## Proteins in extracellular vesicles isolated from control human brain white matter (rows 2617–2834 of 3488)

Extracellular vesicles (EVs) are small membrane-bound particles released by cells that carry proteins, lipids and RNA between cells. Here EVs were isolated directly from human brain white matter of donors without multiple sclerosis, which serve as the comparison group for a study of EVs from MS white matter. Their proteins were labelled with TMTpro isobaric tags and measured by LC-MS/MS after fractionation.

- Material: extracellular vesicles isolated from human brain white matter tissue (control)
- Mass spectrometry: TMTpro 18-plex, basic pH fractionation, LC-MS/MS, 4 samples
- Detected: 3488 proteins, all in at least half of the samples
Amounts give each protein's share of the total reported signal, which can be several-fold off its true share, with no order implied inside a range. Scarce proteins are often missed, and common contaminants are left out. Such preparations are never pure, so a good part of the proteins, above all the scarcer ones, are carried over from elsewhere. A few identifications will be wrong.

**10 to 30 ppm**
{"symbol": "A0A590UK80", "name": "Lethal(3)malignant brain tumor-like protein 1"}
{"symbol": "ABCB6", "name": "ATP-binding cassette sub-family B member 6"}
{"symbol": "ABCB8", "name": "Mitochondrial potassium channel ATP-binding subunit"}
{"symbol": "ABHD17B", "name": "Alpha/beta hydrolase domain-containing protein 17B"}
{"symbol": "ACBD7", "name": "Acyl-CoA-binding domain-containing protein 7"}
{"symbol": "ACIN1", "name": "Apoptotic chromatin condensation inducer in the nucleus"}
{"symbol": "ACTBL2", "name": "Beta-actin-like protein 2"}
{"symbol": "ACTG1", "name": "Actin, cytoplasmic 2"}
{"symbol": "ADAM11", "name": "Disintegrin and metalloproteinase domain-containing protein 11"}
{"symbol": "ADGRG1", "name": "Adhesion G-protein coupled receptor G1"}
{"symbol": "AP1S2", "name": "AP-1 complex subunit sigma-2"}
{"symbol": "APOC3", "name": "Apolipoprotein C-III"}
{"symbol": "ASAP1", "name": "Arf-GAP with SH3 domain, ANK repeat and PH domain-containing protein 1"}
{"symbol": "ATL3", "name": "Atlastin-3"}
{"symbol": "ATP6V0D2", "name": "V-type proton ATPase subunit d 2"}
{"symbol": "BCKDHB", "name": "2-oxoisovalerate dehydrogenase subunit beta, mitochondrial"}
{"symbol": "BCL2L2-PABPN1", "name": "BCL2L2-PABPN1 readthrough"}
{"symbol": "BROX", "name": "BRO1 domain-containing protein BROX"}
{"symbol": "BUB3", "name": "Mitotic checkpoint protein BUB3"}
{"symbol": "CAMSAP3", "name": "Calmodulin-regulated spectrin-associated protein 3"}
{"symbol": "CAVIN1", "name": "Caveolae-associated protein 1"}
{"symbol": "CCDC124", "name": "Coiled-coil domain-containing protein 124"}
{"symbol": "CCK", "name": "Cholecystokinin"}
{"symbol": "CCZ1B", "name": "Vacuolar fusion protein CCZ1 homolog B"}
{"symbol": "CD36", "name": "Glycoprotein IIIb"}
{"symbol": "CD99", "name": "CD99 antigen"}
{"symbol": "CDK18", "name": "Cyclin-dependent kinase 18"}
{"symbol": "CEMIP2", "name": "Cell surface hyaluronidase CEMIP2"}
{"symbol": "CEP41", "name": "Centrosomal protein of 41 kDa"}
{"symbol": "CHCHD3", "name": "MICOS complex subunit MIC19"}
{"symbol": "CHID1", "name": "Chitinase domain-containing protein 1"}
{"symbol": "CHMP2B", "name": "Charged multivesicular body protein 2b"}
{"symbol": "CHMP5", "name": "Charged multivesicular body protein 5"}
{"symbol": "CIRBP", "name": "Cold-inducible RNA-binding protein"}
{"symbol": "CISD2", "name": "CDGSH iron-sulfur domain-containing protein 2"}
{"symbol": "COMMD3", "name": "COMM domain-containing protein 3"}
{"symbol": "COPB2", "name": "Coatomer subunit beta'"}
{"symbol": "COPS8", "name": "COP9 signalosome complex subunit 8"}
{"symbol": "COQ9", "name": "Ubiquinone biosynthesis protein COQ9, mitochondrial"}
{"symbol": "CPOX", "name": "Oxygen-dependent coproporphyrinogen-III oxidase, mitochondrial"}
{"symbol": "CSK", "name": "Tyrosine-protein kinase CSK"}
{"symbol": "CSNK1A1", "name": "Casein kinase I isoform alpha"}
{"symbol": "CSNK1D", "name": "Casein kinase I isoform delta"}
{"symbol": "CSNK2A2", "name": "Casein kinase II subunit alpha'"}
{"symbol": "CSPG4", "name": "Chondroitin sulfate proteoglycan 4"}
{"symbol": "CSRP2", "name": "Cysteine and glycine-rich protein 2"}
{"symbol": "CTSF", "name": "Cathepsin F"}
{"symbol": "CYB5A", "name": "Cytochrome b5"}
{"symbol": "CYBC1", "name": "Cytochrome b-245 chaperone 1"}
{"symbol": "DARS2", "name": "Aspartate--tRNA ligase, mitochondrial"}
{"symbol": "DHX15", "name": "ATP-dependent RNA helicase DHX15"}
{"symbol": "DMXL1", "name": "DmX-like protein 1"}
{"symbol": "DNAJA1", "name": "DnaJ homolog subfamily A member 1"}
{"symbol": "DOCK10", "name": "Dedicator of cytokinesis protein 10"}
{"symbol": "EFNB1", "name": "Ephrin-B1"}
{"symbol": "EGLN1", "name": "Egl nine homolog 1"}
{"symbol": "EIF3F", "name": "Eukaryotic translation initiation factor 3 subunit F"}
{"symbol": "EIF3M", "name": "Eukaryotic translation initiation factor 3 subunit M"}
{"symbol": "EIF4G2", "name": "Eukaryotic translation initiation factor 4 gamma 2"}
{"symbol": "EIF5", "name": "Eukaryotic translation initiation factor 5"}
{"symbol": "EPN2", "name": "Epsin-2"}
{"symbol": "ERMP1", "name": "Endoplasmic reticulum metallopeptidase 1"}
{"symbol": "EWSR1", "name": "RNA-binding protein EWS"}
{"symbol": "EXOC2", "name": "Exocyst complex component 2"}
{"symbol": "FAM98A", "name": "Protein FAM98A"}
{"symbol": "FBLN1", "name": "Fibulin-1"}
{"symbol": "FCHO1", "name": "F-BAR domain only protein 1"}
{"symbol": "FRY", "name": "Protein furry homolog"}
{"symbol": "FXN", "name": "Frataxin, mitochondrial"}
{"symbol": "GAD1", "name": "Glutamate decarboxylase 1"}
{"symbol": "GFRA1", "name": "GDNF family receptor alpha-1"}
{"symbol": "GLB1", "name": "Beta-galactosidase"}
{"symbol": "GORASP2", "name": "Golgi reassembly-stacking protein 2"}
{"symbol": "GPC6", "name": "Glypican-6"}
{"symbol": "GPR143", "name": "G-protein coupled receptor 143"}
{"symbol": "GSDMA", "name": "Gasdermin-A"}
{"symbol": "GSTM4", "name": "Glutathione transferase"}
{"symbol": "GUCY1A2", "name": "Guanylate cyclase soluble subunit alpha-2"}
{"symbol": "GYS1", "name": "Glycogen [starch] synthase, muscle"}
{"symbol": "H3-7", "name": "Histone H3-7"}
{"symbol": "HAAO", "name": "3-hydroxyanthranilate 3,4-dioxygenase"}
{"symbol": "HDAC6", "name": "Protein deacetylase HDAC6"}
{"symbol": "HEG1", "name": "Protein HEG homolog 1"}
{"symbol": "HNRNPAB", "name": "Heterogeneous nuclear ribonucleoprotein A/B"}
{"symbol": "IARS2", "name": "Isoleucine--tRNA ligase, mitochondrial"}
{"symbol": "IFIT1", "name": "Antiviral innate immune response effector IFIT1"}
{"symbol": "IGKV3-7", "name": "Probable non-functional immunoglobulin kappa variable 3-7"}
{"symbol": "IGLV3-25", "name": "Immunoglobulin lambda variable 3-25"}
{"symbol": "IRAG1", "name": "Inositol 1,4,5-triphosphate receptor-associated 1"}
{"symbol": "ISCA2", "name": "Iron-sulfur cluster assembly 2 homolog, mitochondrial"}
{"symbol": "ITIH3", "name": "Inter-alpha-trypsin inhibitor heavy chain H3"}
{"symbol": "ITM2C", "name": "Integral membrane protein 2C"}
{"symbol": "KDSR", "name": "3-ketodihydrosphingosine reductase"}
{"symbol": "KIF3A", "name": "Kinesin-like protein KIF3A"}
{"symbol": "LAMTOR5", "name": "Late endosomal/lysosomal adaptor and MAPK and MTOR activator 5"}
{"symbol": "LGALS7", "name": "Galectin-7"}
{"symbol": "LGI4", "name": "Leucine-rich repeat LGI family member 4"}
{"symbol": "LRRTM4", "name": "LRRTM4 protein"}
{"symbol": "LYPLA2", "name": "Acyl-protein thioesterase 2"}
{"symbol": "MACROD2", "name": "ADP-ribose glycohydrolase MACROD2"}
{"symbol": "MAP6D1", "name": "MAP6 domain-containing protein 1"}
{"symbol": "MAPK10", "name": "Mitogen-activated protein kinase"}
{"symbol": "MAPK4", "name": "Mitogen-activated protein kinase 4"}
{"symbol": "MEAK7", "name": "MTOR-associated protein MEAK7"}
{"symbol": "MIEN1", "name": "Migration and invasion enhancer 1"}
{"symbol": "MOCS2", "name": "Molybdopterin synthase sulfur carrier subunit"}
{"symbol": "MPZ", "name": "Myelin peripheral protein"}
{"symbol": "MROH1", "name": "Maestro heat-like repeat-containing protein family member 1"}
{"symbol": "MTMR1", "name": "MTMR1 protein"}
{"symbol": "MTMR9", "name": "Myotubularin-related protein 9"}
{"symbol": "MYG1", "name": "MYG1 exonuclease"}
{"symbol": "MYH11", "name": "Myosin-11"}
{"symbol": "NADSYN1", "name": "Glutamine-dependent NAD(+) synthetase"}
{"symbol": "NAP1L1", "name": "Nucleosome assembly protein 1-like 1"}
{"symbol": "NDUFA6", "name": "Complex I-B14"}
{"symbol": "NDUFB1", "name": "NADH dehydrogenase [ubiquinone] 1 beta subcomplex subunit 1"}
{"symbol": "NEBL", "name": "Nebulette"}
{"symbol": "NID1", "name": "Nidogen-1"}
{"symbol": "NINJ2", "name": "Ninjurin 2, isoform CRA_a"}
{"symbol": "NPY", "name": "Pro-neuropeptide Y"}
{"symbol": "NUCKS1", "name": "Nuclear ubiquitous casein and cyclin-dependent kinase substrate 1"}
{"symbol": "NUDT2", "name": "Bis(5'-nucleosyl)-tetraphosphatase [asymmetrical]"}
{"symbol": "NUDT21", "name": "Cleavage and polyadenylation specificity factor subunit 5"}
{"symbol": "OCRL", "name": "Inositol polyphosphate 5-phosphatase OCRL"}
{"symbol": "OGT", "name": "UDP-N-acetylglucosamine--peptide N-acetylglucosaminyltransferase 110 kDa subunit"}
{"symbol": "OSBPL2", "name": "Oxysterol-binding protein"}
{"symbol": "PARVA", "name": "Alpha-parvin"}
{"symbol": "PBLD", "name": "Phenazine biosynthesis-like domain-containing protein"}
{"symbol": "PCNA", "name": "Proliferating cell nuclear antigen"}
{"symbol": "PDAP1", "name": "28 kDa heat- and acid-stable phosphoprotein"}
{"symbol": "PDE12", "name": "2',5'-phosphodiesterase 12"}
{"symbol": "PDE1B", "name": "Dual specificity calcium/calmodulin-dependent 3',5'-cyclic nucleotide phosphodiesterase 1B"}
{"symbol": "PFDN5", "name": "Prefoldin subunit 5"}
{"symbol": "PGK2", "name": "Phosphoglycerate kinase 2"}
{"symbol": "PICK1", "name": "PRKCA-binding protein"}
{"symbol": "PIK3R4", "name": "Phosphoinositide 3-kinase regulatory subunit 4"}
{"symbol": "PIN4", "name": "Peptidyl-prolyl cis-trans isomerase NIMA-interacting 4"}
{"symbol": "PLCG1", "name": "1-phosphatidylinositol 4,5-bisphosphate phosphodiesterase gamma-1"}
{"symbol": "PLS1", "name": "Plastin-1"}
{"symbol": "POLR2M", "name": "DNA-directed RNA polymerase II subunit GRINL1A, isoforms 4/5"}
{"symbol": "PPP1R12A", "name": "Protein phosphatase 1 regulatory subunit 12A"}
{"symbol": "PRR4", "name": "Proline-rich protein 4"}
{"symbol": "PRTFDC1", "name": "Phosphoribosyltransferase domain-containing protein 1"}
{"symbol": "PTP4A2", "name": "Protein tyrosine phosphatase type IVA 2"}
{"symbol": "PTRHD1", "name": "Putative peptidyl-tRNA hydrolase PTRHD1"}
{"symbol": "RAB32", "name": "Ras-related protein Rab-32"}
{"symbol": "RAB33B", "name": "Ras-related protein Rab-33B"}
{"symbol": "RAB37", "name": "RAB37, member RAS oncogene family, isoform CRA_e"}
{"symbol": "RBP7", "name": "Retinoid-binding protein 7"}
{"symbol": "RCN2", "name": "Reticulocalbin-2"}
{"symbol": "RDH11", "name": "Retinol dehydrogenase 11"}
{"symbol": "REPS2", "name": "RalBP1-associated Eps domain-containing protein 2"}
{"symbol": "RPL23A", "name": "60S ribosomal protein L23a"}
{"symbol": "RPL32", "name": "60S ribosomal protein L32"}
{"symbol": "RPN2", "name": "Dolichyl-diphosphooligosaccharide--protein glycosyltransferase subunit 2"}
{"symbol": "RPS13", "name": "Small ribosomal subunit protein uS15"}
{"symbol": "RPS20", "name": "Small ribosomal subunit protein uS10"}
{"symbol": "RPS28", "name": "Small ribosomal subunit protein eS28"}
{"symbol": "RPS6KA3", "name": "Non-specific serine/threonine protein kinase"}
{"symbol": "RSL1D1", "name": "Ribosomal L1 domain-containing protein 1"}
{"symbol": "SAR1A", "name": "Small COPII coat GTPase SAR1A"}
{"symbol": "SCN1B", "name": "Sodium channel subunit beta-1"}
{"symbol": "SDR39U1", "name": "Epimerase family protein SDR39U1"}
{"symbol": "SDSL", "name": "Serine dehydratase-like"}
{"symbol": "SEPTIN10", "name": "Septin-10"}
{"symbol": "SERPINI1", "name": "Neuroserpin"}
{"symbol": "SETD7", "name": "Histone-lysine N-methyltransferase SETD7"}
{"symbol": "SF3A1", "name": "Splicing factor 3A subunit 1"}
{"symbol": "SF3B1", "name": "Splicing factor 3B subunit 1"}
{"symbol": "SF3B3", "name": "Splicing factor 3B subunit 3"}
{"symbol": "SGCE", "name": "Epsilon-sarcoglycan"}
{"symbol": "SHMT2", "name": "Serine hydroxymethyltransferase, mitochondrial"}
{"symbol": "SLC15A2", "name": "Solute carrier family 15 member 2"}
{"symbol": "SLC1A5", "name": "Amino acid transporter"}
{"symbol": "SLC39A14", "name": "Metal cation symporter ZIP14"}
{"symbol": "SMS", "name": "Spermine synthase"}
{"symbol": "SNRPA1", "name": "U2 small nuclear ribonucleoprotein A'"}
{"symbol": "SNRPB2", "name": "U2 small nuclear ribonucleoprotein B''"}
{"symbol": "SNX27", "name": "Sorting nexin-27"}
{"symbol": "SNX3", "name": "Sorting nexin-3"}
{"symbol": "SOD3", "name": "Extracellular superoxide dismutase [Cu-Zn]"}
{"symbol": "SRRT", "name": "Arsenite-resistance protein 2"}
{"symbol": "STAT3", "name": "Signal transducer and activator of transcription 3"}
{"symbol": "STK24", "name": "Serine/threonine-protein kinase 24"}
{"symbol": "STRN", "name": "Striatin"}
{"symbol": "STX16", "name": "Syntaxin-16"}
{"symbol": "STXBP6", "name": "Syntaxin-binding protein 6"}
{"symbol": "TANGO2", "name": "Transport and Golgi organization protein 2 homolog"}
{"symbol": "TAOK3", "name": "Serine/threonine-protein kinase TAO3"}
{"symbol": "TARDBP", "name": "TAR DNA-binding protein 43"}
{"symbol": "TCEA1", "name": "Transcription elongation factor A protein 1"}
{"symbol": "TCEAL6", "name": "Transcription elongation factor A protein-like 6"}
{"symbol": "TECPR2", "name": "Tectonin beta-propeller repeat-containing protein 2"}
{"symbol": "TENM2", "name": "Teneurin-2"}
{"symbol": "TIMM10", "name": "Mitochondrial import inner membrane translocase subunit Tim10"}
{"symbol": "TIMM13", "name": "Mitochondrial import inner membrane translocase subunit Tim13"}
{"symbol": "TMC6", "name": "Transmembrane channel-like protein 6"}
{"symbol": "TMEM205", "name": "Transmembrane protein 205"}
{"symbol": "TMEM65", "name": "Transmembrane protein 65"}
{"symbol": "TMX2", "name": "Thioredoxin-related transmembrane protein 2"}
{"symbol": "TRPV2", "name": "Transient receptor potential cation channel subfamily V member 2"}
{"symbol": "TSTD1", "name": "Thiosulfate:glutathione sulfurtransferase"}
{"symbol": "TTC38", "name": "Tetratricopeptide repeat protein 38"}
{"symbol": "TWF1", "name": "Twinfilin-1"}
{"symbol": "UBE4A", "name": "Ubiquitin conjugation factor E4 A"}
{"symbol": "UBQLN2", "name": "Ubiquilin-2"}
{"symbol": "UBXN7", "name": "UBX domain-containing protein 7"}
{"symbol": "URM1", "name": "Ubiquitin-related modifier 1"}
{"symbol": "VPS13D", "name": "Intermembrane lipid transfer protein VPS13D"}
{"symbol": "VPS28", "name": "Vacuolar protein sorting-associated protein 28 homolog"}
{"symbol": "VTN", "name": "Vitronectin"}
{"symbol": "WDFY1", "name": "WD repeat and FYVE domain-containing protein 1"}
{"symbol": "WDR13", "name": "WD repeat-containing protein 13"}
{"symbol": "WNK2", "name": "Serine/threonine-protein kinase WNK2"}
{"symbol": "WNT5B", "name": "Protein Wnt-5b"}
{"symbol": "YBX1", "name": "Y-box-binding protein 1"}
{"symbol": "ZFYVE21", "name": "Zinc finger FYVE domain-containing protein 21"}
{"symbol": "ZZEF1", "name": "Zinc finger ZZ-type and EF-hand domain-containing protein 1"}